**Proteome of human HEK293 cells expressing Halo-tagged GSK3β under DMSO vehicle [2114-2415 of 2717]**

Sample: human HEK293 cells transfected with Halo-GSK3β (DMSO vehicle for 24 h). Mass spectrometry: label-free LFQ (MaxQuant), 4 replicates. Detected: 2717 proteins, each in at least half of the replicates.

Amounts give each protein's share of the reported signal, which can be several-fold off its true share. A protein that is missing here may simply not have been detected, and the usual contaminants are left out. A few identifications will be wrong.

SWI/SNF complex subunit SMARCC1 (SMARCC1) [Q92922]: 36 ppm; G-patch domain and KOW motifs-containing protein (GPKOW) [Q92917]: 36 ppm; Ras-related protein Rab-34 (RAB34) [Q9BZG1]: 36 ppm; Cytosolic Fe-S cluster assembly factor NUBP1 (NUBP1) [P53384]: 36 ppm, detected in 3 of 4; Ras-related GTP-binding protein C (RRAGC/RRAGD) [Q9HB90]: 36 ppm; N-acetyl-D-glucosamine kinase (NAGK) [Q9UJ70]: 36 ppm, detected in 3 of 4; Poly(A) polymerase alpha (PAPOLA) [P51003]: 36 ppm; PCI domain-containing protein 2 (PCID2) [Q5JVF3]: 36 ppm; RNA polymerase II subunit A C-terminal domain phosphatase SSU72 (SSU72) [Q9NP77]: 36 ppm; Golgi apparatus protein 1 (GLG1) [Q92896]: 36 ppm; UBX domain-containing protein 7 (UBXN7) [O94888]: 36 ppm, detected in 3 of 4; GPI-anchor transamidase component PIGT (PIGT) [Q969N2]: 36 ppm, detected in 3 of 4; Pumilio homolog 1 (PUM1) [Q14671]: 36 ppm; Lipopolysaccharide-responsive and beige-like anchor protein (LRBA) [P50851]: 36 ppm; Heat shock-related 70 kDa protein 2 (HSPA2) [P54652]: 36 ppm, detected in 3 of 4; Carboxymethylenebutenolidase homolog (CMBL) [Q96DG6]: 36 ppm; RNA polymerase-associated protein CTR9 homolog (CTR9) [Q6PD62]: 35 ppm, detected in 3 of 4; V-type proton ATPase 116 kDa subunit a 2 (ATP6V0A2) [Q9Y487]: 35 ppm, detected in 3 of 4.
Large ribosomal subunit protein mL48 (MRPL48) [Q96GC5]: 35 ppm, detected in 3 of 4; Protein sel-1 homolog 1 (SEL1L) [Q9UBV2]: 35 ppm; Chromosome-associated kinesin KIF4A (KIF4A) [O95239]: 35 ppm; WD repeat-containing protein 44 (WDR44) [Q5JSH3]: 35 ppm, detected in 3 of 4; Inositol 1,4,5-trisphosphate-gated calcium channel ITPR3 (ITPR3) [Q14573]: 35 ppm, detected in 3 of 4; Disco-interacting protein 2 homolog B (DIP2B) [Q9P265]: 35 ppm, detected in 3 of 4; Serine/threonine-protein phosphatase 4 regulatory subunit 3A (PPP4R3A/PPP4R3B) [Q6IN85]: 35 ppm; Threonine--tRNA ligase, mitochondrial (TARS2) [Q9BW92]: 35 ppm; Cell growth-regulating nucleolar protein (LYAR) [Q9NX58]: 35 ppm; Signal transducing adapter molecule 2 (STAM2) [O75886]: 35 ppm, detected in 3 of 4; Enolase-phosphatase E1 (ENOPH1) [Q9UHY7]: 35 ppm; Lysosomal acid glucosylceramidase (GBA1) [P04062]: 35 ppm, detected in 3 of 4; 45 kDa calcium-binding protein (SDF4) [Q9BRK5]: 35 ppm, detected in 3 of 4; Transportin-2 (TNPO2) [O14787]: 35 ppm, detected in 3 of 4; Ribosome biogenesis protein BMS1 homolog (BMS1) [Q14692]: 35 ppm; DDB1- and CUL4-associated factor 13 (DCAF13) [Q9NV06]: 35 ppm, detected in 3 of 4; RNA-binding motif, single-stranded-interacting protein 1 (RBMS1/RBMS3) [P29558]: 35 ppm; Bifunctional arginine demethylase and lysyl-hydroxylase JMJD6 (JMJD6) [Q6NYC1]: 35 ppm, detected in 3 of 4.
tRNA N6-adenosine threonylcarbamoyltransferase (OSGEP) [Q9NPF4]: 35 ppm; Tumor susceptibility gene 101 protein (TSG101) [Q99816]: 35 ppm; Rho-related GTP-binding protein RhoG (RHOG) [P84095]: 35 ppm; Adenosine 5'-monophosphoramidase HINT3 (HINT3) [Q9NQE9]: 34 ppm, detected in 3 of 4; U3 small nucleolar ribonucleoprotein protein MPP10 (MPHOSPH10) [O00566]: 34 ppm, detected in 3 of 4; WD repeat and HMG-box DNA-binding protein 1 (WDHD1) [O75717]: 34 ppm; NADH dehydrogenase [ubiquinone] 1 beta subcomplex subunit 8, mitochondrial (NDUFB8) [O95169]: 34 ppm; Shootin-1 (SHTN1) [A0MZ66]: 34 ppm; NAD kinase 2, mitochondrial (NADK2) [Q4G0N4]: 34 ppm, detected in 3 of 4; F-box-like/WD repeat-containing protein TBL1XR1 (TBL1XR1) [Q9BZK7]: 34 ppm; Regulator of microtubule dynamics protein 1 (RMDN1) [Q96DB5]: 34 ppm, detected in 3 of 4; RalBP1-associated Eps domain-containing protein 1 (REPS1) [Q96D71]: 34 ppm; Oxysterol-binding protein-related protein 9 (OSBPL9) [Q96SU4]: 34 ppm; Lysophosphatidylcholine acyltransferase 1 (LPCAT1) [Q8NF37]: 34 ppm, detected in 2 of 4; Rho-associated protein kinase 1 (ROCK1) [Q13464]: 34 ppm; Deoxyhypusine synthase (DHPS) [P49366]: 34 ppm; Protein SCO2 homolog, mitochondrial (SCO2) [O43819]: 34 ppm, detected in 3 of 4; Lys-63-specific deubiquitinase BRCC36 (BRCC3) [P46736]: 34 ppm, detected in 3 of 4.
Peripheral plasma membrane protein CASK (CASK) [O14936]: 34 ppm; Long-chain-fatty-acid--CoA ligase 4 (ACSL4) [O60488]: 34 ppm; Ragulator complex protein LAMTOR1 (LAMTOR1) [Q6IAA8]: 34 ppm; Geranylgeranyl transferase type-2 subunit beta (RABGGTB) [P53611]: 34 ppm; Protein O-glucosyltransferase 3 (POGLUT3) [Q7Z4H8]: 34 ppm, detected in 3 of 4; ER membrane protein complex subunit 5 (MMGT1) [Q8N4V1]: 34 ppm, detected in 3 of 4; Large ribosomal subunit protein uL1m (MRPL1) [Q9BYD6]: 34 ppm; Chromatin assembly factor 1 subunit B (CHAF1B) [Q13112]: 34 ppm, detected in 2 of 4; Negative elongation factor B (NELFB) [Q8WX92]: 34 ppm; Serine/threonine-protein phosphatase 6 regulatory subunit 3 (PPP6R3) [Q5H9R7]: 34 ppm; Pumilio homolog 3 (PUM3) [Q15397]: 34 ppm; Ubiquitin-protein ligase E3C (UBE3C) [Q15386]: 34 ppm, detected in 3 of 4; GPI-anchor transamidase component PIGS (PIGS) [Q96S52]: 34 ppm; Glycogenin-1 (GYG1) [P46976]: 34 ppm; N-terminal kinase-like protein (SCYL1) [Q96KG9]: 34 ppm, detected in 3 of 4; Multifunctional procollagen lysine hydroxylase and glycosyltransferase LH3 (PLOD3) [O60568]: 34 ppm, detected in 3 of 4; Transcriptional repressor protein YY1 (YY1/YY2) [P25490]: 34 ppm, detected in 3 of 4; Alpha-globin transcription factor CP2 (TFCP2) [Q12800]: 34 ppm.
WD repeat-containing protein 41 (WDR41) [Q9HAD4]: 33 ppm, detected in 3 of 4; Ubiquitin-conjugating enzyme E2 T (UBE2T) [Q9NPD8]: 33 ppm, detected in 2 of 4; Lymphoid-specific helicase (HELLS) [Q9NRZ9]: 33 ppm; Proteasome activator complex subunit 4 (PSME4) [Q14997]: 33 ppm; Serine/threonine-protein phosphatase 4 regulatory subunit 1 (PPP4R1) [Q8TF05]: 33 ppm; Armadillo repeat-containing X-linked protein 3 (ARMCX3) [Q9UH62]: 33 ppm, detected in 3 of 4; Beta-2-syntrophin (SNTB2) [Q13425]: 33 ppm; Ubiquitin-like protein 4A (UBL4A) [P11441]: 33 ppm; Prostaglandin E synthase 2 (PTGES2) [Q9H7Z7]: 33 ppm; 2-hydroxyacyl-CoA lyase 1 (HACL1) [Q9UJ83]: 33 ppm, detected in 3 of 4; Leucine-rich repeat and WD repeat-containing protein 1 (LRWD1) [Q9UFC0]: 33 ppm; Serine/threonine-protein phosphatase 2A 65 kDa regulatory subunit A beta isoform (PPP2R1B) [P30154]: 33 ppm; Phosphatidylserine synthase 1 (PTDSS1) [P48651]: 33 ppm; THUMP domain-containing protein 1 (THUMPD1) [Q9NXG2]: 33 ppm, detected in 2 of 4; Neutral amino acid transporter B(0) (SLC1A5) [Q15758]: 33 ppm, detected in 2 of 4; mRNA-capping enzyme (RNGTT) [O60942]: 33 ppm; Plectin (PLEC) [Q15149]: 33 ppm; ATPase WRNIP1 (WRNIP1) [Q96S55]: 33 ppm.
Centromere protein V (CENPV) [Q7Z7K6]: 33 ppm, detected in 2 of 4; Transcriptional regulator protein Pur-beta (PURB) [Q96QR8]: 33 ppm, detected in 3 of 4; Kinetochore protein NDC80 homolog (NDC80) [O14777]: 33 ppm, detected in 3 of 4; Coactosin-like protein (COTL1) [Q14019]: 33 ppm, detected in 2 of 4; Prolyl endopeptidase-like (PREPL) [Q4J6C6]: 33 ppm, detected in 3 of 4; Probable ATP-dependent RNA helicase DDX49 (DDX49) [Q9Y6V7]: 33 ppm; DNA polymerase alpha catalytic subunit (POLA1) [P09884]: 33 ppm; ADP-dependent glucokinase (ADPGK) [Q9BRR6]: 33 ppm; Protein BUD31 homolog (BUD31) [P41223]: 33 ppm, detected in 3 of 4; Protein phosphatase 1B (PPM1B) [O75688]: 33 ppm, detected in 3 of 4; UV excision repair protein RAD23 homolog A (RAD23A) [P54725]: 32 ppm, detected in 3 of 4; Nuclear ubiquitous casein and cyclin-dependent kinase substrate 1 (NUCKS1) [Q9H1E3]: 32 ppm, detected in 2 of 4; Uridine phosphorylase 1 (UPP1) [Q16831]: 32 ppm; Thiopurine S-methyltransferase (TPMT) [P51580]: 32 ppm; Leucine-rich repeat protein SHOC-2 (SHOC2) [Q9UQ13]: 32 ppm; Serine palmitoyltransferase 1 (SPTLC1) [O15269]: 32 ppm, detected in 3 of 4; Retinol dehydrogenase 14 (RDH14) [Q9HBH5]: 32 ppm, detected in 3 of 4; Probable ATP-dependent RNA helicase DDX10 (DDX10) [Q13206]: 32 ppm.
Oxysterol-binding protein-related protein 11 (OSBPL11) [Q9BXB4]: 32 ppm, detected in 3 of 4; Protein farnesyltransferase/geranylgeranyltransferase type-1 subunit alpha (FNTA) [P49354]: 32 ppm; EARP and GARP complex-interacting protein 1 (EIPR1) [Q53HC9]: 32 ppm; DNA polymerase delta subunit 2 (POLD2) [P49005]: 32 ppm, detected in 3 of 4; 2-oxoglutarate dehydrogenase complex component E1 (OGDH) [Q02218]: 32 ppm; Exocyst complex component 5 (EXOC5) [O00471]: 32 ppm; Signal recognition particle 19 kDa protein (SRP19) [P09132]: 32 ppm, detected in 3 of 4; Mitogen-activated protein kinase 14 (MAPK14) [Q16539]: 32 ppm, detected in 3 of 4; Protein PRRC2C (PRRC2C) [Q9Y520]: 32 ppm, detected in 3 of 4; RNA-binding protein 15 (RBM15) [Q96T37]: 32 ppm; Osteoclast-stimulating factor 1 (OSTF1) [Q92882]: 32 ppm, detected in 3 of 4; WD repeat-containing protein 11 (WDR11) [Q9BZH6]: 32 ppm; Pre-mRNA-splicing factor 38B (PRPF38B) [Q5VTL8]: 32 ppm; Integrin alpha-V (ITGAV) [P06756]: 32 ppm, detected in 3 of 4; TP53-binding protein 1 (TP53BP1) [Q12888]: 32 ppm, detected in 3 of 4; Ubiquitin conjugation factor E4 A (UBE4A) [Q14139]: 31 ppm, detected in 3 of 4; Elongator complex protein 3 (ELP3) [Q9H9T3]: 31 ppm; Protein FAM91A1 (FAM91A1) [Q658Y4]: 31 ppm.
Actin-histidine N-methyltransferase (SETD3) [Q86TU7]: 31 ppm, detected in 3 of 4; High mobility group protein HMGI-C (HMGA2) [P52926]: 31 ppm; MOB-like protein phocein (MOB4) [Q9Y3A3]: 31 ppm, detected in 3 of 4; DNA ligase 1 (LIG1) [P18858]: 31 ppm; KRR1 small subunit processome component homolog (KRR1) [Q13601]: 31 ppm; Hexokinase-2 (HK2) [P52789]: 31 ppm, detected in 3 of 4; HEAT repeat-containing protein 3 (HEATR3) [Q7Z4Q2]: 31 ppm; Protein MAK16 homolog (MAK16) [Q9BXY0]: 31 ppm; Rab3 GTPase-activating protein catalytic subunit (RAB3GAP1) [Q15042]: 31 ppm, detected in 3 of 4; Cell division control protein 45 homolog (CDC45) [O75419]: 31 ppm, detected in 3 of 4; FAST kinase domain-containing protein 2, mitochondrial (FASTKD2) [Q9NYY8]: 31 ppm, detected in 3 of 4; RNA polymerase-associated protein RTF1 homolog (RTF1) [Q92541]: 31 ppm; AT-rich interactive domain-containing protein 1A (ARID1A) [O14497]: 31 ppm; Ketosamine-3-kinase (FN3KRP) [Q9HA64]: 31 ppm; Dual specificity mitogen-activated protein kinase kinase 3 (MAP2K3) [P46734]: 31 ppm, detected in 3 of 4; Syntaxin-binding protein 3 (STXBP3) [O00186]: 31 ppm, detected in 3 of 4; Endoribonuclease LACTB2 (LACTB2) [Q53H82]: 31 ppm, detected in 3 of 4; 26S proteasome non-ATPase regulatory subunit 5 (PSMD5) [Q16401]: 31 ppm.
ATP-dependent RNA helicase DHX29 (DHX29) [Q7Z478]: 31 ppm; Protein polybromo-1 (PBRM1) [Q86U86]: 31 ppm; Centromere/kinetochore protein zw10 homolog (ZW10) [O43264]: 31 ppm; Dihydropteridine reductase (QDPR) [P09417]: 30 ppm; Dolichyl-diphosphooligosaccharide--protein glycosyltransferase subunit MAGT1 (MAGT1) [Q9H0U3]: 30 ppm; Dynamin-like GTPase OPA1, mitochondrial (OPA1) [O60313]: 30 ppm; Mitogen-activated protein kinase 3 (MAPK3) [P27361]: 30 ppm, detected in 2 of 4; Nucleoporin p54 (NUP54) [Q7Z3B4]: 30 ppm; Retinoblastoma-binding protein 5 (RBBP5) [Q15291]: 30 ppm, detected in 3 of 4; Zinc finger protein 428 (ZNF428) [Q96B54]: 30 ppm; Protein-lysine N-trimethyltransferase SMYD5 (SMYD5) [Q6GMV2]: 30 ppm; Junctional adhesion molecule A (F11R) [Q9Y624]: 30 ppm, detected in 3 of 4; Nucleoporin p58/p45 (NUP58) [Q9BVL2]: 30 ppm, detected in 3 of 4; SUN domain-containing protein 2 (SUN2) [Q9UH99]: 30 ppm, detected in 3 of 4; Zinc finger FYVE domain-containing protein 16 (ZFYVE16) [Q7Z3T8]: 30 ppm; Atlastin-2 (ATL2) [Q8NHH9]: 30 ppm, detected in 3 of 4; BRI3-binding protein (BRI3BP) [Q8WY22]: 30 ppm, detected in 3 of 4; Ribosome biogenesis protein NSA2 homolog (NSA2) [O95478]: 30 ppm.
Tight junction protein 2 (TJP2) [Q9UDY2]: 30 ppm; Proteasomal ATPase-associated factor 1 (PAAF1) [Q9BRP4]: 30 ppm; Serine/threonine-protein kinase WNK1 (WNK1) [Q9H4A3]: 30 ppm; 5'-nucleotidase domain-containing protein 2 (NT5DC2) [Q9H857]: 30 ppm; Membralin (TMEM259) [Q4ZIN3]: 30 ppm; Regulation of nuclear pre-mRNA domain-containing protein 1A (RPRD1A) [Q96P16]: 30 ppm; Glutamine synthetase (GLUL) [P15104]: 30 ppm; Protein AAR2 homolog (AAR2) [Q9Y312]: 30 ppm; Y-box-binding protein 3 (YBX3) [P16989]: 30 ppm, detected in 2 of 4; 3-hydroxyisobutyrate dehydrogenase, mitochondrial (HIBADH) [P31937]: 30 ppm; Tetratricopeptide repeat protein 38 (TTC38) [Q5R3I4]: 30 ppm; Small ribosomal subunit protein uS2m (MRPS2) [Q9Y399]: 30 ppm, detected in 2 of 4; Ribonuclease P protein subunit p30 (RPP30) [P78346]: 30 ppm, detected in 2 of 4; Caspase-3 (CASP3) [P42574]: 29 ppm, detected in 2 of 4; Prolyl 3-hydroxylase OGFOD1 (OGFOD1) [Q8N543]: 29 ppm; Protein FAM3C (FAM3C) [Q92520]: 29 ppm, detected in 2 of 4; Cap-specific mRNA (nucleoside-2'-O-)-methyltransferase 1 (CMTR1) [Q8N1G2]: 29 ppm; Chaperone Ric-8A (RIC8A) [Q9NPQ8]: 29 ppm.
Paired amphipathic helix protein Sin3a (SIN3A) [Q96ST3]: 29 ppm; Alpha-internexin (INA) [Q16352]: 29 ppm, detected in 3 of 4; RAB11-binding protein RELCH (RELCH) [Q9P260]: 29 ppm; Kelch domain-containing protein 4 (KLHDC4) [Q8TBB5]: 29 ppm, detected in 3 of 4; Probable ATP-dependent RNA helicase DHX40 (DHX40) [Q8IX18]: 29 ppm; RNA exonuclease 4 (REXO4) [Q9GZR2]: 29 ppm; DnaJ homolog subfamily C member 11 (DNAJC11) [Q9NVH1]: 29 ppm, detected in 3 of 4; DNA-directed RNA polymerase I subunit RPA2 (POLR1B) [Q9H9Y6]: 28 ppm, detected in 3 of 4; Ribosomal RNA processing protein 1 homolog B (RRP1B) [Q14684]: 28 ppm; Ubiquitin-conjugating enzyme E2 H (UBE2H) [P62256]: 28 ppm, detected in 3 of 4; Isoaspartyl peptidase/L-asparaginase (ASRGL1) [Q7L266]: 28 ppm; Lysosomal Pro-X carboxypeptidase (PRCP) [P42785]: 28 ppm, detected in 3 of 4; E3 ubiquitin-protein ligase RNF14 (RNF14) [Q9UBS8]: 28 ppm; Small ribosomal subunit protein uS11m (MRPS11) [P82912]: 28 ppm, detected in 2 of 4; Vacuolar protein sorting-associated protein 52 homolog (VPS52) [Q8N1B4]: 28 ppm, detected in 3 of 4; ER membrane protein complex subunit 3 (EMC3) [Q9P0I2]: 28 ppm; ATP-dependent RNA helicase DHX8 (DHX8) [Q14562]: 28 ppm; Cell division cycle protein 16 homolog (CDC16) [Q13042]: 28 ppm.
Ataxin-2 (ATXN2) [Q99700]: 28 ppm; Heterogeneous nuclear ribonucleoprotein L-like (HNRNPLL) [Q8WVV9]: 28 ppm; Four and a half LIM domains protein 2 (FHL2) [Q14192]: 28 ppm; Rap1 GTPase-GDP dissociation stimulator 1 (RAP1GDS1) [P52306]: 27 ppm; Transmembrane emp24 domain-containing protein 1 (TMED1) [Q13445]: 27 ppm; Sphingomyelin phosphodiesterase 4 (SMPD4) [Q9NXE4]: 27 ppm, detected in 3 of 4; Protein C10 (C12orf57) [Q99622]: 27 ppm, detected in 3 of 4; Cyclin-dependent kinase 7 (CDK7) [P50613]: 27 ppm; U3 small nucleolar RNA-associated protein 25 homolog (UTP25) [Q68CQ4]: 27 ppm; Protein SON (SON) [P18583]: 27 ppm; Crooked neck-like protein 1 (CRNKL1) [Q9BZJ0]: 27 ppm, detected in 3 of 4; tRNA (guanine(26)-N(2))-dimethyltransferase (TRMT1) [Q9NXH9]: 27 ppm, detected in 3 of 4; Histone deacetylase complex subunit SAP18 (SAP18) [O00422]: 27 ppm, detected in 2 of 4; Glutaredoxin-1 (GLRX) [P35754]: 27 ppm, detected in 3 of 4; Striatin (STRN) [O43815]: 27 ppm; REST corepressor 1 (RCOR1) [Q9UKL0]: 27 ppm, detected in 3 of 4; p21-activated protein kinase-interacting protein 1 (PAK1IP1) [Q9NWT1]: 27 ppm, detected in 3 of 4; GPN-loop GTPase 1 (GPN1) [Q9HCN4]: 27 ppm, detected in 3 of 4.
Transforming acidic coiled-coil-containing protein 3 (TACC3) [Q9Y6A5]: 27 ppm; Golgi integral membrane protein 4 (GOLIM4) [O00461]: 27 ppm, detected in 3 of 4; WD repeat-containing protein 74 (WDR74) [Q6RFH5]: 27 ppm; Cystathionine beta-synthase (CBS) [P35520]: 27 ppm, detected in 2 of 4; Protein LZIC (LZIC) [Q8WZA0]: 27 ppm, detected in 2 of 4; Negative elongation factor C/D (NELFCD) [Q8IXH7]: 27 ppm, detected in 3 of 4; Retinal rod rhodopsin-sensitive cGMP 3',5'-cyclic phosphodiesterase subunit delta (PDE6D) [O43924]: 26 ppm, detected in 3 of 4; Palladin (PALLD) [Q8WX93]: 26 ppm; Striatin-4 (STRN4) [Q9NRL3]: 26 ppm; Saccharopine dehydrogenase-like oxidoreductase (SCCPDH) [Q8NBX0]: 26 ppm; Endoplasmic reticulum lectin 1 (ERLEC1) [Q96DZ1]: 26 ppm; GRB10-interacting GYF protein 2 (GIGYF2) [Q6Y7W6]: 26 ppm, detected in 3 of 4; Heparan sulfate 2-O-sulfotransferase 1 (HS2ST1) [Q7LGA3]: 26 ppm, detected in 3 of 4; Transcription initiation factor IIB (GTF2B) [Q00403]: 26 ppm, detected in 3 of 4; Exocyst complex component 7 (EXOC7) [Q9UPT5]: 26 ppm, detected in 3 of 4; WASH complex subunit 5 (WASHC5) [Q12768]: 26 ppm, detected in 3 of 4; Long-chain fatty acid transport protein 4 (SLC27A4) [Q6P1M0]: 26 ppm, detected in 3 of 4; YTH domain-containing family protein 3 (YTHDF3) [Q7Z739]: 26 ppm, detected in 3 of 4.
E3 ubiquitin-protein ligase NEDD4-like (NEDD4L) [Q96PU5]: 26 ppm, detected in 3 of 4; Steroid receptor RNA activator 1 (SRA1) [Q9HD15]: 26 ppm, detected in 3 of 4; U3 small nucleolar RNA-interacting protein 2 (RRP9) [O43818]: 26 ppm, detected in 2 of 4; Ribonucleases P/MRP protein subunit POP1 (POP1) [Q99575]: 26 ppm, detected in 3 of 4; Telomere-associated protein RIF1 (RIF1) [Q5UIP0]: 26 ppm; Type 1 phosphatidylinositol 4,5-bisphosphate 4-phosphatase (PIP4P1) [Q86T03]: 26 ppm; COMM domain-containing protein 3 (COMMD3) [Q9UBI1]: 26 ppm, detected in 3 of 4; Vitamin K-dependent gamma-carboxylase (GGCX) [P38435]: 25 ppm; Galectin-3 (LGALS3) [P17931]: 25 ppm, detected in 3 of 4; Bromodomain adjacent to zinc finger domain protein 1A (BAZ1A) [Q9NRL2]: 25 ppm; TRPM8 channel-associated factor 1 (TCAF1) [Q9Y4C2]: 25 ppm, detected in 3 of 4; Large ribosomal subunit protein mL64 (GADD45GIP1) [Q8TAE8]: 25 ppm; Golgin subfamily B member 1 (GOLGB1) [Q14789]: 25 ppm; Origin recognition complex subunit 4 (ORC4) [O43929]: 25 ppm, detected in 3 of 4; SWI/SNF-related matrix-associated actin-dependent regulator of chromatin subfamily B member 1 (SMARCB1) [Q12824]: 25 ppm, detected in 2 of 4; Uncharacterized protein KIAA2013 (KIAA2013) [Q8IYS2]: 25 ppm, detected in 3 of 4; Procollagen-lysine,2-oxoglutarate 5-dioxygenase 2 (PLOD2) [O00469]: 25 ppm, detected in 3 of 4; Replication factor C subunit 1 (RFC1) [P35251]: 25 ppm.
Vacuolar fusion protein CCZ1 homolog (CCZ1/CCZ1B) [P86791]: 25 ppm; MARCKS-related protein (MARCKSL1) [P49006]: 25 ppm; DNA mismatch repair protein Mlh1 (MLH1) [P40692]: 25 ppm, detected in 3 of 4; CCR4-NOT transcription complex subunit 7 (CNOT7) [Q9UIV1]: 25 ppm, detected in 3 of 4; Oxysterol-binding protein-related protein 8 (OSBPL8) [Q9BZF1]: 25 ppm, detected in 3 of 4; Ras-related protein Rab-32 (RAB32) [Q13637]: 25 ppm, detected in 2 of 4; Pyruvate dehydrogenase protein X component, mitochondrial (PDHX) [O00330]: 25 ppm; Telomeric repeat-binding factor 2-interacting protein 1 (TERF2IP) [Q9NYB0]: 25 ppm; TATA-binding protein-associated factor 172 (BTAF1) [O14981]: 25 ppm; Mucosa-associated lymphoid tissue lymphoma translocation protein 1 (MALT1) [Q9UDY8]: 25 ppm; Nucleus accumbens-associated protein 1 (NACC1) [Q96RE7]: 25 ppm; Serine/threonine-protein kinase MARK2 (MARK2/MARK3/MARK1) [Q7KZI7]: 25 ppm; Protein lin-28 homolog B (LIN28B) [Q6ZN17]: 25 ppm, detected in 3 of 4; Serine/threonine-protein phosphatase 1 regulatory subunit 10 (PPP1R10) [Q96QC0]: 25 ppm; ADP-ribosylation factor GTPase-activating protein 3 (ARFGAP3) [Q9NP61]: 25 ppm, detected in 3 of 4; Lipid droplet-regulating VLDL assembly factor AUP1 (AUP1) [Q9Y679]: 25 ppm; Vacuolar protein sorting-associated protein 51 homolog (VPS51) [Q9UID3]: 25 ppm, detected in 3 of 4; PH-interacting protein (PHIP) [Q8WWQ0]: 24 ppm, detected in 3 of 4.
Thioredoxin-related transmembrane protein 2 (TMX2) [Q9Y320]: 24 ppm, detected in 3 of 4; Golgin subfamily A member 3 (GOLGA3) [Q08378]: 24 ppm; Serine/threonine-protein phosphatase 4 regulatory subunit 2 (PPP4R2) [Q9NY27]: 24 ppm; Poly(A) RNA polymerase, mitochondrial (MTPAP) [Q9NVV4]: 24 ppm, detected in 3 of 4; THO complex subunit 3 (THOC3) [Q96J01]: 24 ppm, detected in 2 of 4; Kinesin-like protein KIF2C (KIF2C) [Q99661]: 24 ppm; Proto-oncogene tyrosine-protein kinase Src (SRC) [P12931]: 24 ppm, detected in 3 of 4; Cytosolic 5'-nucleotidase 3A (NT5C3A) [Q9H0P0]: 24 ppm, detected in 3 of 4; Enhancer of mRNA-decapping protein 3 (EDC3) [Q96F86]: 24 ppm, detected in 3 of 4; Ubiquitin conjugation factor E4 B (UBE4B) [O95155]: 24 ppm, detected in 3 of 4; NADH dehydrogenase [ubiquinone] 1 alpha subcomplex assembly factor 4 (NDUFAF4) [Q9P032]: 24 ppm, detected in 2 of 4; Glomulin (GLMN) [Q92990]: 24 ppm, detected in 3 of 4; Transcriptional repressor CTCF (CTCF) [P49711]: 24 ppm, detected in 3 of 4; EH domain-containing protein 1 (EHD1) [Q9H4M9]: 24 ppm, detected in 3 of 4; RAF proto-oncogene serine/threonine-protein kinase (RAF1) [P04049]: 24 ppm, detected in 3 of 4; Ribonuclease T2 (RNASET2) [O00584]: 24 ppm, detected in 3 of 4; Ubiquitin carboxyl-terminal hydrolase 24 (USP24) [Q9UPU5]: 24 ppm, detected in 2 of 4; Anillin (ANLN) [Q9NQW6]: 24 ppm, detected in 3 of 4.
tRNA (guanine-N(7)-)-methyltransferase non-catalytic subunit WDR4 (WDR4) [P57081]: 24 ppm; Nipped-B-like protein (NIPBL) [Q6KC79]: 24 ppm, detected in 3 of 4; NADH dehydrogenase [ubiquinone] 1 alpha subcomplex subunit 12 (NDUFA12) [Q9UI09]: 24 ppm, detected in 3 of 4; Protein phosphatase 1A (PPM1A) [P35813]: 24 ppm, detected in 3 of 4; Axin interactor, dorsalization-associated protein (AIDA) [Q96BJ3]: 24 ppm, detected in 3 of 4; Disks large homolog 1 (DLG1) [Q12959]: 23 ppm, detected in 3 of 4; Serine/threonine-protein phosphatase 2A 56 kDa regulatory subunit gamma isoform (PPP2R5C) [Q13362]: 23 ppm; Nucleosome-remodeling factor subunit BPTF (BPTF) [Q12830]: 23 ppm, detected in 3 of 4; E3 ubiquitin-protein ligase ZNF598 (ZNF598) [Q86UK7]: 23 ppm, detected in 3 of 4; Kinesin-like protein KIF1A (KIF1A) [Q12756]: 23 ppm; Dehydrogenase/reductase SDR family member 4 (DHRS4) [Q9BTZ2]: 23 ppm, detected in 3 of 4; Acidic fibroblast growth factor intracellular-binding protein (FIBP) [O43427]: 23 ppm, detected in 3 of 4; Membrane-bound acylglycerophosphatidylinositol O-acyltransferase MBOAT7 (MBOAT7) [Q96N66]: 23 ppm; Beta-catenin-like protein 1 (CTNNBL1) [Q8WYA6]: 23 ppm, detected in 2 of 4.